**mRpL24, Large ribosomal subunit protein uL24m in Drosophila melanogaster**

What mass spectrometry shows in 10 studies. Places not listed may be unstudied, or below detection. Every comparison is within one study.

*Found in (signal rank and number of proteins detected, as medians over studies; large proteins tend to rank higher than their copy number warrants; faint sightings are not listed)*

- flight muscle	#550 of 2200 (1 study)
- embryo	#750 of 1600 (1 study)
- prepupa	#1700 of 6900 (1 study)
- larva	#1700 of 5100 (2 studies, 1300 to 2100)
- whole body	#1800 of 4900 (2 studies, 1700 to 1900)
- testis	#2300 of 5700 (1 study)
- head	#2300 of 5800 (2 studies, 1900 to 2700)

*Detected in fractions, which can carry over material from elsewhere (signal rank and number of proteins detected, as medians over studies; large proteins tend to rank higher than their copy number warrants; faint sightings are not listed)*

- L2-4 cells, final pellet	#930 of 3300 (1 study)
- L2-4 cells, membranes	#1000 of 3900 (1 study)

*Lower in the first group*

- POLγ exonuclease-deficient mtDNA mutator vs tamas wild-type control, in whole third instar Drosophila melanogaster larvae: 1.5× (n=4)

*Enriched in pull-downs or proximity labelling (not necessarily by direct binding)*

- UV crosslinked vs non-crosslinked, in oligo-dT polyA+ RNA pull-downs from Drosophila S2 cells: 3.2× (n=3)